**Indolmycin versus vehicle in Plasmodium falciparum-infected erythrocytes, 24 hours into the second cycle**

P. falciparum 3D7-infected human erythrocytes were treated with 50 µM indolmycin or DMSO for 30 hours from early ring stage, then sampled 68 hours after drug addition, 24 hours into the next cycle. Indolmycin inhibits apicoplast protein translation, so daughter parasites inherit a defective apicoplast that cannot make isoprenoid precursors. Death follows only in this second cycle.

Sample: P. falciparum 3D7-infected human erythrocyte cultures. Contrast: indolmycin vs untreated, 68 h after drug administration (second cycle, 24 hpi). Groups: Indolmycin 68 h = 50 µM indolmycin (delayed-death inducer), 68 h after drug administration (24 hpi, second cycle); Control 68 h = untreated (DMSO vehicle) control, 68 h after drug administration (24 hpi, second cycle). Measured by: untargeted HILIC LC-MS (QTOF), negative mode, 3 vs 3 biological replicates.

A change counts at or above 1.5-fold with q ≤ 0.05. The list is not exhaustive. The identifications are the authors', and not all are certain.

Of 153 compounds compared, 3 were higher and 22 lower in “Indolmycin 68 h” than in “Control 68 h”.

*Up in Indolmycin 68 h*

| compound | fold | q |
| --- | --- | --- |
| dTDP | 2x | 0.02 |
| GMP | 1.8x | 0.02 |
| Orotidine | 1.5x | 0.004 |

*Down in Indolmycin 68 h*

| compound | fold | q |
| --- | --- | --- |
| His-Leu-Asp | 2.3x | 0.0009 |
| Gly-Pro-Glu | 2.2x | 0.004 |
| Pro-Val-Asn-Phe | 2.2x | 0.003 |
| Gly-Gly-Glu-Ala-Leu | 2.1x | 0.006 |
| Thr-Pro-Asp-Ala-Val-Met | 2.1x | 0.007 |
| His-Val-Asp-Asp | 2x | 0.002 |
| Pro-Val-Gln-Ala | 1.9x | 0.004 |
| Pro-Asn-Ala-Leu-Ser | 1.9x | 0.009 |
| Val-Leu-Ser-Pro-Ala-Asp | 1.9x | 0.006 |
| Pro-Glu-Glu | 1.8x | 0.003 |
| Pro-Glu-Asn-Phe | 1.8x | 0.01 |
| Orotic acid | 1.8x | 0.01 |
| Pro-Trp-Thr-Gln | 1.7x | 0.006 |
| Pipecolic acid | 1.7x | 0.004 |
| Val-Asp-Pro-Val-Asn-Phe | 1.7x | 0.02 |
| Pro-Pro-Val-Gln | 1.7x | 0.004 |
| Thr-Asn-Val-Lys | 1.7x | 0.006 |
| Pro-Ala-Val-His | 1.7x | 0.009 |
| dTTP | 1.6x | 0.005 |
| Pro-Glu-Glu-Lys | 1.6x | 0.007 |
| His-Val-Asp-Pro-Glu-Asn-Phe | 1.6x | 0.01 |
| Pro-Glu | 1.6x | 0.003 |

Most of the decreased rows are short peptides, probably derived from host haemoglobin digested in the parasite's food vacuole. Orotic acid is lower while orotidine and dTDP are higher. Changes at this point are modest, at most about 2.3-fold.